Title: Malate dehydrogenase (MDH1-1) in Candida albicans

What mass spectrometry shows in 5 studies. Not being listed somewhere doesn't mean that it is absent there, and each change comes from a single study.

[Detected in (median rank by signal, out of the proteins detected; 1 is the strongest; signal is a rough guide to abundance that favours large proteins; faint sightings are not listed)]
  bone marrow-derived macrophages (Mus musculus with Candida albicans): no. 160 of 9300 (1 study)
  cultured cells: no. 120 of 3800 (2 studies, 59 to 170)

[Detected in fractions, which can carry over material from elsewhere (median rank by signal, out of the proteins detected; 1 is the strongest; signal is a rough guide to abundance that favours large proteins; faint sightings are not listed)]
  cultured cells, mitochondria: no. 21 of 2000 (1 study)
  biofilm, extracellular vesicles: no. 78 of 400 (1 study)

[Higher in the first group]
  Candida albicans SC5314 cells; YNB-NAG vs YNB minimal medium: 1.5x (n=4)